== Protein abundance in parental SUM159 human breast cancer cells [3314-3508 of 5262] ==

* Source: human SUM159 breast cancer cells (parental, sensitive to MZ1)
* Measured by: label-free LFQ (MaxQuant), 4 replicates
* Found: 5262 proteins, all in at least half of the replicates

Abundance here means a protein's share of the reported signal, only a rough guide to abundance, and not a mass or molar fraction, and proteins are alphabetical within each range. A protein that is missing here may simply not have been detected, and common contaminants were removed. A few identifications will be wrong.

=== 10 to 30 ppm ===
* ATP-binding cassette sub-family B member 10, mitochondrial (ABCB10) [Q9NRK6]
* ATP-binding cassette sub-family F member 3 (ABCF3) [Q9NUQ8]
* Protein argonaute-2 (AGO2) [Q9UKV8]
* 1-acyl-sn-glycerol-3-phosphate acyltransferase gamma (AGPAT3) [Q9NRZ7]
* 1-acyl-sn-glycerol-3-phosphate acyltransferase epsilon (AGPAT5) [Q9NUQ2]
* Ferroptosis suppressor protein 1 (AIFM2) [Q9BRQ8]
* Ankyrin repeat domain-containing protein 17 (ANKRD17) [O75179]
* Rho GTPase-activating protein 29 (ARHGAP29) [Q52LW3]
* AT-rich interactive domain-containing protein 2 (ARID2) [Q68CP9]
* ADP-ribosylation factor-like protein 2-binding protein (ARL2BP) [Q9Y2Y0]
* BAG family molecular chaperone regulator 5 (BAG5) [Q9UL15]
* BAR/IMD domain-containing adapter protein 2-like 1 (BAIAP2L1) [Q9UHR4]
* Bcl-2 homologous antagonist/killer (BAK1) [Q16611]
* BLOC-1-related complex subunit 7 (BORCS7) [Q96B45]
* Integrator complex assembly factor BRAT1 (BRAT1) [Q6PJG6]
* Mitotic checkpoint serine/threonine-protein kinase BUB1 beta (BUB1B) [O60566]
* Caspase-7 (CASP7) [P55210]
* Coiled-coil domain-containing protein 12 (CCDC12) [Q8WUD4]
* Cyclin-H (CCNH) [P51946]
* Programmed cell death 1 ligand 1 (CD274) [Q9NZQ7]
* Cyclin-dependent kinase 9 (CDK9) [P50750]
* Charged multivesicular body protein 1a (CHMP1A) [Q9HD42]
* Chromatin target of PRMT1 protein (CHTOP) [Q9Y3Y2]
* CAP-Gly domain-containing linker protein 2 (CLIP2) [Q9UDT6]
* Cap-specific mRNA (nucleoside-2'-O-)-methyltransferase 1 (CMTR1) [Q8N1G2]
* CCR4-NOT transcription complex subunit 3 (CNOT3) [O75175]
* Cytochrome c oxidase assembly factor 7 (COA7) [Q96BR5]
* Conserved oligomeric Golgi complex subunit 6 (COG6) [Q9Y2V7]
* COMM domain-containing protein 8 (COMMD8) [Q9NX08]
* Beta-catenin-like protein 1 (CTNNBL1) [Q8WYA6]
* Diacylglycerol lipase-beta (DAGLB) [Q8NCG7]
* DCN1-like protein 1 (DCUN1D1) [Q96GG9]
* Probable ATP-dependent RNA helicase DDX49 (DDX49) [Q9Y6V7]
* Peroxisomal 2,4-dienoyl-CoA reductase [(3E)-enoyl-CoA-producing] (DECR2) [Q9NUI1]
* DENN domain-containing protein 10 (DENND10/DENND10P1) [Q8TCE6]
* Dihydroorotate dehydrogenase (quinone), mitochondrial (DHODH) [Q02127]
* Dihydropyrimidine dehydrogenase [NADP(+)] (DPYD) [Q12882]
* Nondiscriminating glutamyl-tRNA synthetase EARS2, mitochondrial (EARS2) [Q5JPH6]
* GTPase Era, mitochondrial (ERAL1) [O75616]
* General transcription and DNA repair factor IIH helicase/translocase subunit XPB (ERCC3) [P19447]
* F-box only protein 7 (FBXO7) [Q9Y3I1]
* FAD synthase (FLAD1) [Q8NFF5]
* FAD-dependent oxidoreductase domain-containing protein 1 (FOXRED1) [Q96CU9]
* Glycine cleavage system H protein, mitochondrial (GCSH) [P23434]
* Guanine nucleotide-binding protein subunit alpha-12 (GNA12) [Q03113]
* Guanine nucleotide-binding protein G(q) subunit alpha (GNAQ) [P50148]
* Golgi SNAP receptor complex member 1 (GOSR1) [O95249]
* GPI-anchor transamidase component GPAA1 (GPAA1) [O43292]
* G patch domain-containing protein 4 (GPATCH4) [Q5T3I0]
* Maleylacetoacetate isomerase (GSTZ1) [O43708]
* GDH/6PGL endoplasmic bifunctional protein (H6PD) [O95479]
* HIG1 domain family member 2A, mitochondrial (HIGD2A) [Q9BW72]
* Non-histone chromosomal protein HMG-14 (HMGN1) [P05114]
* BLOC-2 complex member HPS6 (HPS6) [Q86YV9]
* Inactive hydroxysteroid dehydrogenase-like protein 1 (HSDL1) [Q3SXM5]
* Antiviral innate immune response effector IFIT1 (IFIT1) [P09914]
* NF-kappa-B essential modulator (IKBKG) [Q9Y6K9]
* Interleukin-1 alpha (IL1A) [P01583]
* Isochorismatase domain-containing protein 2 (ISOC2) [Q96AB3]
* Protein ITPRID2 (ITPRID2) [P28290]
* Bifunctional arginine demethylase and lysyl-hydroxylase JMJD6 (JMJD6) [Q6NYC1]
* Uncharacterized protein KIAA2013 (KIAA2013) [Q8IYS2]
* Kinesin-like protein KIF3B (KIF3B/KIF3C) [O15066]
* Lysine-rich nucleolar protein 1 (KNOP1) [Q1ED39]
* Endoribonuclease LACTB2 (LACTB2) [Q53H82]
* Leucine--tRNA ligase, mitochondrial (LARS2) [Q15031]
* VIP36-like protein (LMAN2L) [Q9H0V9]
* Leucine-rich repeat and calponin homology domain-containing protein 1 (LRCH1) [Q9Y2L9]
* Prolow-density lipoprotein receptor-related protein 1 (LRP1) [Q07954]
* Leucine-rich repeat-containing protein 1 (LRRC1) [Q9BTT6]
* Tyrosine-protein kinase Lyn (LYN) [P07948]
* m-AAA protease-interacting protein 1, mitochondrial (MAIP1) [Q8WWC4]
* Methyl-CpG-binding protein 2 (MECP2) [P51608]
* Mediator of RNA polymerase II transcription subunit 23 (MED23) [Q9ULK4]
* 7SK snRNA methylphosphate capping enzyme (MEPCE) [Q7L2J0]
* Lactadherin (MFGE8) [Q08431]
* [F-actin]-monooxygenase MICAL1 (MICAL1) [Q8TDZ2]
* GATOR2 complex protein MIOS (MIOS) [Q9NXC5]
* ER membrane protein complex subunit 5 (MMGT1) [Q8N4V1]
* Motile sperm domain-containing protein 2 (MOSPD2) [Q8NHP6]
* Large ribosomal subunit protein uL24m (MRPL24) [Q96A35]
* Large ribosomal subunit protein mL53 (MRPL53) [Q96EL3]
* Large ribosomal subunit protein mL54 (MRPL54) [Q6P161]
* Small ribosomal subunit protein mS40 (MRPS18B) [Q9Y676]
* Small ribosomal subunit protein bS6m (MRPS6) [P82932]
* DNA mismatch repair protein Msh3 (MSH3) [P20585]
* Methionine synthase reductase (MTRR) [Q9UBK8]
* Myeloid differentiation primary response protein MyD88 (MYD88) [Q99836]
* Myosin light chain kinase, smooth muscle (MYLK) [Q15746]
* Alpha-N-acetylglucosaminidase (NAGLU) [P54802]
* Neurochondrin (NCDN) [Q9UBB6]
* NADH dehydrogenase [ubiquinone] 1 alpha subcomplex subunit 11 (NDUFA11) [Q86Y39]
* NADH dehydrogenase [ubiquinone] 1 alpha subcomplex subunit 12 (NDUFA12) [Q9UI09]
* NADH dehydrogenase [ubiquinone] 1 beta subcomplex subunit 3 (NDUFB3) [O43676]
* NADH dehydrogenase [ubiquinone] 1 beta subcomplex subunit 5, mitochondrial (NDUFB5) [O43674]
* NADH dehydrogenase [ubiquinone] iron-sulfur protein 6, mitochondrial (NDUFS6) [O75380]
* Nuclear transcription factor Y subunit gamma (NFYC) [Q13952]
* BOS complex subunit NOMO2 (NOMO2/NOMO3) [Q5JPE7]
* Nuclear receptor 2C2-associated protein (NR2C2AP) [Q86WQ0]
* Origin recognition complex subunit 2 (ORC2) [Q13416]
* Origin recognition complex subunit 5 (ORC5) [O43913]
* Serine/threonine-protein kinase PAK 4 (PAK4) [O96013]
* Mitochondrial import inner membrane translocase subunit TIM16 (PAM16) [Q9Y3D7]
* Partitioning defective 3 homolog (PARD3) [Q8TEW0]
* PAX-interacting protein 1 (PAXIP1) [Q6ZW49]
* Protein PAXX (PAXX) [Q9BUH6]
* PHD finger-like domain-containing protein 5A (PHF5A) [Q7RTV0]
* Pleckstrin homology-like domain family A member 2 (PHLDA2) [Q53GA4]
* Plakophilin-3 (PKP3) [Q9Y446]
* Pleckstrin-2 (PLEK2) [Q9NYT0]
* Pleckstrin homology domain-containing family A member 5 (PLEKHA5) [Q9HAU0]
* Serine/threonine-protein kinase PLK1 (PLK1) [P53350]
* DNA polymerase alpha catalytic subunit (POLA1) [P09884]
* Peptidyl-prolyl cis-trans isomerase C (PPIC) [P45877]
* Serine/threonine-protein phosphatase 2A 56 kDa regulatory subunit epsilon isoform (PPP2R5E) [Q16537]
* Serine/threonine-protein phosphatase 4 regulatory subunit 2 (PPP4R2) [Q9NY27]
* Serine/threonine-protein phosphatase 6 regulatory subunit 2 (PPP6R2) [O75170]
* DNA primase small subunit (PRIM1) [P49642]
* cAMP-dependent protein kinase type I-beta regulatory subunit (PRKAR1B) [P31321]
* Glutamine and serine-rich protein 1 (QSER1) [Q2KHR3]
* Ras-related protein Rab-12 (RAB12) [Q6IQ22]
* Ras-related protein Rap-2b (RAP2B) [P61225]
* Ras GTPase-activating protein 2 (RASA2) [Q15283]
* Pre-mRNA-splicing factor RBM22 (RBM22) [Q9NW64]
* RNA-binding protein 26 (RBM26) [Q5T8P6]
* RAB7A-interacting MON1-CCZ1 complex subunit 1 (RIMOC1) [A6NDU8]
* RAD50-interacting protein 1 (RINT1) [Q6NUQ1]
* Serine/threonine-protein kinase RIO1 (RIOK1) [Q9BRS2]
* Receptor-interacting serine/threonine-protein kinase 1 (RIPK1) [Q13546]
* Ribose-5-phosphate isomerase (RPIA) [P49247]
* Ribonuclease P protein subunit p40 (RPP40) [O75818]
* Regulation of nuclear pre-mRNA domain-containing protein 2 (RPRD2) [Q5VT52]
* Remodeling and spacing factor 1 (RSF1) [Q96T23]
* RUS family member 1 (RUSF1) [Q96GQ5]
* SR-related and CTD-associated factor 4 (SCAF4) [O95104]
* Succinate dehydrogenase [ubiquinone] cytochrome b small subunit, mitochondrial (SDHD) [O14521]
* Methanethiol oxidase (SELENBP1) [Q13228]
* Septin-6 (SEPTIN6) [Q14141]
* Glia-derived nexin (SERPINE2) [P07093]
* NAD-dependent protein deacetylase sirtuin-2 (SIRT2) [Q8IXJ6]
* Metal cation symporter ZIP14 (SLC39A14) [Q15043]
* Mothers against decapentaplegic homolog 2 (SMAD2) [Q15796]
* Stromal membrane-associated protein 1 (SMAP1) [Q8IYB5]
* SWI/SNF-related matrix-associated actin-dependent regulator of chromatin subfamily D member 1 (SMARCD1) [Q96GM5]
* Sorbin and SH3 domain-containing protein 2 (SORBS2) [O94875]
* Sperm-associated antigen 5 (SPAG5) [Q96R06]
* Spindlin-1 (SPIN1) [Q9Y657]
* StAR-related lipid transfer protein 13 (STARD13) [Q9Y3M8]
* Syntaxin-12 (STX12) [Q86Y82]
* Synaptotagmin-like protein 2 (SYTL2) [Q9HCH5]
* Transgelin (TAGLN) [Q01995]
* Serine/threonine-protein kinase TAO1 (TAOK1) [Q7L7X3]
* Protein TASOR 2 (TASOR2) [Q5VWN6]
* TBC1 domain family member 17 (TBC1D17) [Q9HA65]
* Ribosome quality control complex subunit TCF25 (TCF25) [Q9BQ70]
* Telomere length regulation protein TEL2 homolog (TELO2) [Q9Y4R8]
* Testis-expressed protein 264 (TEX264) [Q9Y6I9]
* tRNA (32-2'-O)-methyltransferase regulator THADA (THADA) [Q6YHU6]
* Protein THEM6 (THEM6) [Q8WUY1]
* THO complex subunit 7 (THOC7) [Q6I9Y2]
* Mitochondrial import inner membrane translocase subunit Tim21 (TIMM21) [Q9BVV7]
* Complex I assembly factor TIMMDC1, mitochondrial (TIMMDC1) [Q9NPL8]
* Thymidine kinase, cytosolic (TK1) [P04183]
* Transmembrane protein 192 (TMEM192) [Q8IY95]
* Transmembrane protein 245 (TMEM245) [Q9H330]
* Transmembrane protein 87A (TMEM87A) [Q8NBN3]
* TOM1-like protein 1 (TOM1L1) [O75674]
* Quinone oxidoreductase PIG3 (TP53I3) [Q53FA7]
* EKC/KEOPS complex subunit TPRKB (TPRKB) [Q9Y3C4]
* Trafficking protein particle complex subunit 4 (TRAPPC4) [Q9Y296]
* tRNA (adenine(58)-N(1))-methyltransferase catalytic subunit TRMT61A (TRMT61A) [Q96FX7]
* Ubiquitin-conjugating enzyme E2 A (UBE2A) [P49459]
* Ubiquitin-conjugating enzyme E2 G2 (UBE2G2) [P60604]
* Ubiquitin-conjugating enzyme E2 variant 3 (UEVLD) [Q8IX04]
* Ubiquinol-cytochrome c reductase complex assembly factor 2 (UQCC2) [Q9BRT2]
* Up-regulator of cell proliferation (URGCP) [Q8TCY9]
* Unconventional prefoldin RPB5 interactor 1 (URI1) [O94763]
* Ubiquitin carboxyl-terminal hydrolase 13 (USP13) [Q92995]
* Something about silencing protein 10 (UTP3) [Q9NQZ2]
* Deubiquitinating protein VCPIP1 (VCPIP1) [Q96JH7]
* Vacuolar protein sorting-associated protein 26C (VPS26C) [O14972]
* Vacuolar protein sorting-associated protein 33A (VPS33A) [Q96AX1]
* von Willebrand factor A domain-containing protein 5A (VWA5A) [O00534]
* WD repeat-containing protein 26 (WDR26) [Q9H7D7]
* WD repeat-containing protein 55 (WDR55) [Q9H6Y2]
* Pre-mRNA-splicing regulator WTAP (WTAP) [Q15007]
* Tyrosine-protein kinase Yes (YES1) [P07947]
* Protein YIF1A (YIF1A) [O95070]
* Protein YIPF4 (YIPF4) [Q9BSR8]
* Protein YIPF5 (YIPF5) [Q969M3]
* Zinc finger CCCH domain-containing protein 4 (ZC3H4) [Q9UPT8]
* Zinc finger CCCH domain-containing protein 7B (ZC3H7B) [Q9UGR2]
* Zinc finger MYM-type protein 4 (ZMYM4) [Q5VZL5]
* MYND-type zinc finger-containing chromatin reader ZMYND8 (ZMYND8) [Q9ULU4]
* E3 ubiquitin-protein ligase ZNF598 (ZNF598) [Q86UK7]